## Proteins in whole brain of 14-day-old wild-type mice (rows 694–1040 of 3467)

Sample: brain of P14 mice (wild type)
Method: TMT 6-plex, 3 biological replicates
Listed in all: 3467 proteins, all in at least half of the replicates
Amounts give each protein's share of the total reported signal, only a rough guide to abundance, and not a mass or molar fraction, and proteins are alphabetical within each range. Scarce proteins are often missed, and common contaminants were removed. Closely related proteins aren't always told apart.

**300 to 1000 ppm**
Acad9 (Complex I assembly factor ACAD9, mitochondrial)
Acin1 (Apoptotic chromatin condensation inducer in the nucleus)
Aco1 (Cytoplasmic aconitate hydratase)
Adam22 (Disintegrin and metalloproteinase domain-containing protein 22)
Adap1 (ArfGAP with dual PH domains 1)
Adrm1 (Proteasomal ubiquitin receptor ADRM1)
Afg3l2 (Mitochondrial inner membrane m-AAA protease component AFG3L2)
Agap3 (Arf-GAP with GTPase, ANK repeat and PH domain-containing protein 3)
Ak5 (Adenylate kinase isoenzyme 5)
Akap5 (A-kinase anchor protein 5)
Akr1a1 (Aldo-keto reductase family 1 member A1)
Alcam (CD166 antigen)
Aldh1b1 (Aldehyde dehydrogenase X, mitochondrial)
Aldh6a1 (Methylmalonate-semialdehyde/malonate-semialdehyde dehydrogenase [acylating], mitochondrial)
Aldh7a1 (Alpha-aminoadipic semialdehyde dehydrogenase)
Anxa3 (Annexin A3)
Apc (Adenomatous polyposis coli protein)
App (Amyloid-beta precursor protein)
Arf5 (ADP-ribosylation factor 5)
Arhgap35 (Rho GTPase-activating protein 35)
Arhgdia (Rho GDP-dissociation inhibitor 1)
Arpc4 (Actin-related protein 2/3 complex subunit 4)
Atic (Bifunctional purine biosynthesis protein ATIC)
Atp5f1e (ATP synthase F(1) complex subunit epsilon, mitochondrial)
Atp5if1 (ATPase inhibitor, mitochondrial)
Atp5pd (ATP synthase peripheral stalk subunit d, mitochondrial)
Atp6v1d (V-type proton ATPase subunit D)
Atp6v1g2 (V-type proton ATPase subunit G 2)
Atp6v1h (V-type proton ATPase subunit H)
Atp8a1 (Phospholipid-transporting ATPase IA)
Atxn2 (Ataxin-2)
Bzw1 (eIF5-mimic protein 2)
Cadm3 (Cell adhesion molecule 3)
Camk2d (Calcium/calmodulin-dependent protein kinase type II subunit delta)
Camk4 (Calcium/calmodulin-dependent protein kinase type IV)
Camkk2 (Calcium/calmodulin-dependent protein kinase kinase 2)
Camsap2 (Calmodulin-regulated spectrin-associated protein 2)
Cat (Catalase)
Cbr1 (Carbonyl reductase [NADPH] 1)
Cdc42 (Cell division control protein 42 homolog)
Cdk5 (Cyclin-dependent kinase 5)
Chmp4b (Charged multivesicular body protein 4b)
Clstn1 (Calsyntenin-1)
Cmas (N-acylneuraminate cytidylyltransferase)
Copb2 (Coatomer subunit beta')
Coro2b (Coronin-2B)
Cpe (Carboxypeptidase E)
Cracd (Capping protein-inhibiting regulator of actin dynamics)
Cracdl (Capping protein inhibiting regulator of actin like)
Ctbp1 (C-terminal-binding protein 1)
Ctnna1 (Catenin alpha-1)
Ctnnd1 (Catenin delta-1)
Cttnbp2 (Cortactin-binding protein 2)
Cul3 (Cullin-3)
Cyrib (CYFIP-related Rac1 interactor B)
Dbi (Acyl-CoA-binding protein)
Ddah2 (Putative hydrolase DDAH2)
Ddost (Dolichyl-diphosphooligosaccharide--protein glycosyltransferase 48 kDa subunit)
Dmtn (Dematin)
Dnaja2 (DnaJ homolog subfamily A member 2)
Dnajc6 (Auxilin)
Dnm3 (Dynamin-3)
Dock4 (Dedicator of cytokinesis protein 4)
Dpp10 (Inactive dipeptidyl peptidase 10)
Dpp3 (Dipeptidyl peptidase 3)
Dstn (Destrin)
Dync1i2 (Cytoplasmic dynein 1 intermediate chain 2)
Eif3b (Eukaryotic translation initiation factor 3 subunit B)
Eif3h (Eukaryotic translation initiation factor 3 subunit H)
Eif3l (Eukaryotic translation initiation factor 3 subunit L)
Eif4g2 (Eukaryotic translation initiation factor 4 gamma 2)
Erlin2 (Erlin-2)
Etfa (Electron transfer flavoprotein subunit alpha, mitochondrial)
Etfb (Electron transfer flavoprotein subunit beta)
Etfdh (Electron transfer flavoprotein-ubiquinone oxidoreductase, mitochondrial)
Exoc1 (Exocyst complex component 1)
Exoc4 (Exocyst complex component 4)
Exoc7 (Exocyst complex component 7)
Fdps (Farnesyl pyrophosphate synthase)
Flot2 (Flotillin-2)
Fus (RNA-binding protein FUS)
G3bp2 (Ras GTPase-activating protein-binding protein 2)
Gabbr1 (Gamma-aminobutyric acid type B receptor subunit 1)
Gad1 (Glutamate decarboxylase 1)
Gart (Trifunctional purine biosynthetic protein adenosine-3)
Gna11 (Guanine nucleotide-binding protein subunit alpha-11)
Gnas (Guanine nucleotide-binding protein G(s) subunit alpha isoforms short)
Gnb5 (Guanine nucleotide-binding protein subunit beta-5)
Gps1 (COP9 signalosome complex subunit 1)
Grm3 (Metabotropic glutamate receptor 3)
Gstm1 (Glutathione S-transferase Mu 1)
H1-0 (Histone H1.0)
H1-5 (Histone H1.5)
Hadhb (Trifunctional enzyme subunit beta, mitochondrial)
Hagh (Hydroxyacylglutathione hydrolase, mitochondrial)
Hdgf (Hepatoma-derived growth factor)
Hexb (Beta-hexosaminidase subunit beta)
Hint1 (Adenosine 5'-monophosphoramidase HINT1)
Hnrnpab (Heterogeneous nuclear ribonucleoprotein A/B)
Hnrnph2 (Heterogeneous nuclear ribonucleoprotein H2)
Hnrnpr (Heterogeneous nuclear ribonucleoprotein Q)
Hspg2 (Basement membrane-specific heparan sulfate proteoglycan core protein)
Htt (Huntingtin)
Iars1 (Isoleucine--tRNA ligase, cytoplasmic)
Impa1 (Inositol monophosphatase 1)
Itpka (Inositol-trisphosphate 3-kinase A)
Itpr1 (Inositol 1,4,5-trisphosphate-gated calcium channel ITPR1)
Kars1 (Lysine--tRNA ligase)
Khdrbs1/Khdrbs2 (KH domain-containing, RNA-binding, signal transduction-associated protein 1)
Kif3b/Kif3c (Kinesin-like protein KIF3B)
Kras (GTPase KRas)
Lars1 (Leucine--tRNA ligase, cytoplasmic)
Lrrc7 (Leucine-rich repeat-containing protein 7)
Luc7l2 (Putative RNA-binding protein Luc7-like 2)
Map2k1 (Dual specificity mitogen-activated protein kinase kinase 1)
Map2k4 (Dual specificity mitogen-activated protein kinase kinase 4)
Mapk1 (Mitogen-activated protein kinase 1)
Mapk9 (Mitogen-activated protein kinase 9)
Mapre1 (Microtubule-associated protein RP/EB family member 1)
Mapre2 (Microtubule-associated protein RP/EB family member 2)
Mark3 (MAP/microtubule affinity-regulating kinase 3)
Mars1 (Methionine--tRNA ligase, cytoplasmic)
Me1 (NADP-dependent malic enzyme)
Me3 (NADP-dependent malic enzyme, mitochondrial)
Mthfd1l (Monofunctional C1-tetrahydrofolate synthase, mitochondrial)
Naa15 (N-alpha-acetyltransferase 15, NatA auxiliary subunit)
Napa (Alpha-soluble NSF attachment protein)
Ndufs8 (NADH dehydrogenase [ubiquinone] iron-sulfur protein 8, mitochondrial)
Ndufv2 (NADH dehydrogenase [ubiquinone] flavoprotein 2, mitochondrial)
Nedd4 (E3 ubiquitin-protein ligase NEDD4)
Nedd8 (Ubiquitin-like protein NEDD8)
Nherf1 (Na(+)/H(+) exchange regulatory cofactor NHE-RF1)
Nomo1 (BOS complex subunit NOMO1)
Nt5dc3 (5'-nucleotidase domain-containing protein 3)
Nudcd3 (NudC domain-containing protein 3)
Numbl (Numb-like protein)
Ogt (UDP-N-acetylglucosamine--peptide N-acetylglucosaminyltransferase 110 kDa subunit)
Ola1 (Obg-like ATPase 1)
Opcml (Opioid binding protein/cell adhesion molecule-like)
Osbpl8 (Oxysterol-binding protein-related protein 8)
Otub1 (Ubiquitin thioesterase OTUB1)
Pacsin2 (Protein kinase C and casein kinase substrate in neurons protein 2)
Parp1 (Poly [ADP-ribose] polymerase 1)
Pcca (Propionyl-CoA carboxylase alpha chain, mitochondrial)
Pdhx (Pyruvate dehydrogenase protein X component, mitochondrial)
Pdia6 (Protein disulfide-isomerase A6)
Pea15 (Astrocytic phosphoprotein PEA-15)
Pfn2 (Profilin-2)
Pgm1 (Phosphoglucomutase-1)
Pgp (Glycerol-3-phosphate phosphatase)
Phactr1 (Phosphatase and actin regulator 1)
Pi4ka (Phosphatidylinositol 4-kinase alpha)
Pip5k1c (Phosphatidylinositol 4-phosphate 5-kinase type-1 gamma)
Pitpnm1 (Membrane-associated phosphatidylinositol transfer protein 1)
Plp1 (Myelin proteolipid protein)
Ppa1 (Inorganic pyrophosphatase)
Ppme1 (Protein phosphatase methylesterase 1)
Ppp2cb (Serine/threonine-protein phosphatase 2A catalytic subunit beta isoform)
Ppp3cb (Serine/threonine-protein phosphatase 2B catalytic subunit beta isoform)
Prdx5 (Peroxiredoxin-5, mitochondrial)
Prdx6 (Peroxiredoxin-6)
Prepl (Prolyl endopeptidase-like)
Prmt1 (Protein arginine N-methyltransferase 1)
Prmt5 (Protein arginine N-methyltransferase 5)
Prrc2a (Protein PRRC2A)
Psmb1 (Proteasome subunit beta type-1)
Psmb5 (Proteasome subunit beta type-5)
Psmc6 (26S proteasome regulatory subunit 10B)
Psmd8 (26S proteasome non-ATPase regulatory subunit 8)
Pspc1 (Paraspeckle component 1)
Ptk2b (Protein-tyrosine kinase 2-beta)
Ptma (Prothymosin alpha)
Ptprd (Receptor-type tyrosine-protein phosphatase delta)
Pura (Transcriptional activator protein Pur-alpha)
Rab10 (Ras-related protein Rab-10)
Rab18 (Ras-related protein Rab-18)
Rabep1 (Rab GTPase-binding effector protein 1)
Rabggta (Geranylgeranyl transferase type-2 subunit alpha)
Rad23b (UV excision repair protein RAD23 homolog B)
Ran/Rasl2-9 (GTP-binding nuclear protein Ran)
Ranbp2 (E3 SUMO-protein ligase RanBP2)
Rbm14 (RNA-binding protein 14)
Reep2 (Receptor expression-enhancing protein 2)
Relch (RAB11-binding protein RELCH)
Rims1 (Regulating synaptic membrane exocytosis protein 1)
Rpl19 (Large ribosomal subunit protein eL19)
Rpl21 (Large ribosomal subunit protein eL21)
Rpl23 (Large ribosomal subunit protein uL14)
Rpl23a (Large ribosomal subunit protein uL23)
Rpl29 (Large ribosomal subunit protein eL29)
Rpl31 (Large ribosomal subunit protein eL31)
Rpl35a (Large ribosomal subunit protein eL33)
Rplp0 (Large ribosomal subunit protein uL10)
Rps12 (Small ribosomal subunit protein eS12)
Rps13 (Small ribosomal subunit protein uS15)
Rps14 (Small ribosomal subunit protein uS11)
Rps21 (Small ribosomal subunit protein eS21)
Rps24 (Small ribosomal subunit protein eS24)
Rps5 (Small ribosomal subunit protein uS7)
Rps6 (Small ribosomal subunit protein eS6)
Rps7 (Small ribosomal subunit protein eS7)
Ruvbl2 (RuvB-like 2)
Sacm1l (Phosphatidylinositol-3-phosphatase SAC1)
Sae1 (SUMO-activating enzyme subunit 1)
Sbf1 (Myotubularin-related protein 5)
Sf3b2 (Splicing factor 3B subunit 2)
Sgip1 (SH3-containing GRB2-like protein 3-interacting protein 1)
Sgta (Small glutamine-rich tetratricopeptide repeat-containing protein alpha)
Sh3glb2 (Endophilin-B2)
Shank1 (SH3 and multiple ankyrin repeat domains protein 1)
Sirpa (Tyrosine-protein phosphatase non-receptor type substrate 1)
Skt (Sickle tail protein)
Slc17a7 (Vesicular glutamate transporter 1)
Slc27a4 (Long-chain fatty acid transport protein 4)
Slc32a1 (Vesicular inhibitory amino acid transporter)
Slc6a11 (Sodium- and chloride-dependent GABA transporter 3)
Snap47 (Synaptosomal-associated protein 47)
Snrnp70 (U1 small nuclear ribonucleoprotein 70 kDa)
Snx1 (Sorting nexin-1)
Snx3 (Sorting nexin-3)
Sorbs2 (Sorbin and SH3 domain-containing protein 2)
Sparcl1 (SPARC-like protein 1)
Spock2 (Testican-2)
Srp68 (Signal recognition particle subunit SRP68)
Srrm2 (Serine/arginine repetitive matrix protein 2)
Strap (Serine-threonine kinase receptor-associated protein)
Suclg1 (Succinate--CoA ligase [ADP/GDP-forming] subunit alpha, mitochondrial)
Syn2 (Synapsin-2)
Tagln3 (Transgelin-3)
Tars3 (Threonine--tRNA ligase 2, cytoplasmic)
Tecpr1 (Tectonin beta-propeller repeat-containing protein 1)
Tecr (Very-long-chain enoyl-CoA reductase)
Thy1 (Thy-1 membrane glycoprotein)
Tpd52l2 (Tumor protein D54)
Tpm1 (Tropomyosin 1, alpha)
Trim2 (Tripartite motif-containing protein 2)
Tst (Thiosulfate sulfurtransferase)
Ube2m (NEDD8-conjugating enzyme Ubc12)
Ube2n (Ubiquitin-conjugating enzyme E2 N)
Ube3a (Ubiquitin-protein ligase E3A)
Uqcrb (Cytochrome b-c1 complex subunit 7)
Usp14 (Ubiquitin carboxyl-terminal hydrolase 14)
Vapa (Vesicle-associated membrane protein-associated protein A)
Vapb (Vesicle-associated membrane protein-associated protein B)
Vcan (Versican core protein)
Vdac3 (Non-selective voltage-gated ion channel VDAC3)
Vgf (Neurosecretory protein VGF)
Vps26b (Vacuolar protein sorting-associated protein 26B)
Wasf1 (Actin-binding protein WASF1)
Wdr47 (WD repeat-containing protein 47)

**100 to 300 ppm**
Abat (4-aminobutyrate aminotransferase, mitochondrial)
Abcf1 (ATP-binding cassette sub-family F member 1)
Actr3b (Actin-related protein 3B)
Adgrl3 (Latrophilin-3)
Adss2 (Adenylosuccinate synthetase isozyme 2)
Agfg1 (Arf-GAP domain and FG repeat-containing protein 1)
Aifm1 (Apoptosis-inducing factor 1, mitochondrial)
Anxa7 (Annexin A7)
Arfgef3 (Brefeldin A-inhibited guanine nucleotide-exchange protein 3)
Arhgap32 (Rho GTPase-activating protein 32)
Astn1 (Astrotactin-1)
Atad3a (ATPase family AAA domain-containing protein 3A)
Atrx (Transcriptional regulator ATRX)
Auh (Methylglutaconyl-CoA hydratase, mitochondrial)
Bag6 (Large proline-rich protein BAG6)
Camsap3 (Calmodulin-regulated spectrin-associated protein 3)
Cndp2 (Cytosolic non-specific dipeptidase)
Cops4 (COP9 signalosome complex subunit 4)
Coro7 (Coronin-7)
Cotl1 (Coactosin-like protein)
Cox5a (Cytochrome c oxidase subunit 5A, mitochondrial)
Cyc1 (Cytochrome c1, heme protein, mitochondrial)
Dbnl (Drebrin-like protein)
Dctn3 (Dynactin subunit 3)
Dhx15 (ATP-dependent RNA helicase DHX15)
Diras2 (GTP-binding protein Di-Ras2)
Dlst (Dihydrolipoyllysine-residue succinyltransferase component of 2-oxoglutarate dehydrogenase complex, mitochondrial)
Dnajc5 (DnaJ homolog subfamily C member 5)
Dync1i1 (Cytoplasmic dynein 1 intermediate chain 1)
Dynll1 (Dynein light chain 1, cytoplasmic)
Echs1 (Enoyl-CoA hydratase, mitochondrial)
Ecpas (Proteasome adapter and scaffold protein ECM29)
Ehbp1 (EH domain-binding protein 1)
Ehd3 (EH domain-containing protein 3)
Eif3j1/Eif3j2 (Eukaryotic translation initiation factor 3 subunit J-A)
Eif4a3 (Eukaryotic initiation factor 4A-III)
Elavl2 (ELAV-like protein)
Emc8 (ER membrane protein complex subunit 8)
Ephb2 (Ephrin type-B receptor 2)
Esd (S-formylglutathione hydrolase)
Evi5l (Ecotropic viral integration site 5 like)
Fbxo41 (F-box only protein 41)
Fmr1 (Fragile X messenger ribonucleoprotein 1)
Gk/Gk2 (Glycerol kinase)
Hepacam (Hepatic and glial cell adhesion molecule)
Hspa2 (Heat shock-related 70 kDa protein 2)
Inpp4a (Inositol polyphosphate-4-phosphatase type I A)
Iqsec2 (IQ motif and SEC7 domain-containing protein 2)
Klc2 (Kinesin light chain 2)
Lrrc59 (Leucine-rich repeat-containing protein 59)
Metap2 (Methionine aminopeptidase 2)
Ndufa2 (NADH dehydrogenase [ubiquinone] 1 alpha subcomplex subunit 2)
Ndufc2 (NADH dehydrogenase [ubiquinone] 1 subunit C2)
Necap1 (Adaptin ear-binding coat-associated protein 1)
Nmt2 (Glycylpeptide N-tetradecanoyltransferase 2)
Ogdhl (2-oxoglutarate dehydrogenase-like, mitochondrial)
Pgd (6-phosphogluconate dehydrogenase, decarboxylating)
Picalm (Phosphatidylinositol-binding clathrin assembly protein)
Plaa (Phospholipase A-2-activating protein)
Plppr3 (Phospholipid phosphatase-related protein type 3)
Ppp3r1 (Calcineurin subunit B type 1)
Psmc5 (26S proteasome regulatory subunit 8)
Ptges3 (Prostaglandin E synthase 3)
Rab11b/Rab11a (Ras-related protein Rab-11B)
Rab1b (Ras-related protein Rab-1B)
Rap1b (Ras-related protein Rap-1b)
Rap1gap (Rap1 GTPase-activating protein 1)
Rapgef4 (Rap guanine nucleotide exchange factor 4)
Rbbp4 (Histone-binding protein RBBP4)
Rdx (Radixin)
Rgs6 (Regulator of G-protein signaling 6)
Rnh1 (Ribonuclease inhibitor)
Rnpep (Aminopeptidase B)
Rph3a (Rabphilin-3A)
Rpl10a (Large ribosomal subunit protein uL1)
Rps20 (Small ribosomal subunit protein uS10)
RTRAF (RNA transcription, translation and transport factor protein)
Ruvbl1 (RuvB-like 1)
Sec23a (Protein transport protein Sec23A)
Septin8 (Septin-8)
Sh3glb1 (Endophilin-B1)
Smap1 (Stromal membrane-associated protein 1)
Smarcc2 (SWI/SNF complex subunit SMARCC2)
Sms (Spermine synthase)
Sptbn4 (Spectrin beta chain)
Srsf2 (Serine/arginine-rich splicing factor 2)
Stt3a (Dolichyl-diphosphooligosaccharide--protein glycosyltransferase subunit STT3A)
Stub1 (E3 ubiquitin-protein ligase CHIP)
Sub1 (Activated RNA polymerase II transcriptional coactivator p15)
Sv2b (Synaptic vesicle glycoprotein 2B)
Tanc2 (Protein TANC2)
Tardbp (TAR DNA-binding protein 43)
Ube2v2 (Ubiquitin-conjugating enzyme E2 variant 2)
Vcpip1 (Deubiquitinating protein VCPIP1)
Vps36 (Vacuolar protein-sorting-associated protein 36)
Wdr37 (WD repeat-containing protein 37)
Zfr (Zinc finger RNA-binding protein)